# Proteasome subunit alpha type (I79_020214), Cricetulus griseus

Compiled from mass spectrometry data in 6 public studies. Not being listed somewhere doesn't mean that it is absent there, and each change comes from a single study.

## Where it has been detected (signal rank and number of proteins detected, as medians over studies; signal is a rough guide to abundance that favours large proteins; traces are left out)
V79 cells [#240 of 2200 (1 study)]
CHO-K1 cells [#490 of 4400 (3 studies, 470 to 700)]
CHO-K1GS cells [#1100 of 4700 (1 study)]

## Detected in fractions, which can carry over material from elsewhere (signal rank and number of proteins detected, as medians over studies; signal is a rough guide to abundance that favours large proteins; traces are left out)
CHO cells, culture medium [#320 of 1400 (1 study)]
CHO cells, subcellular fractions pooled [#680 of 4600 (1 study)]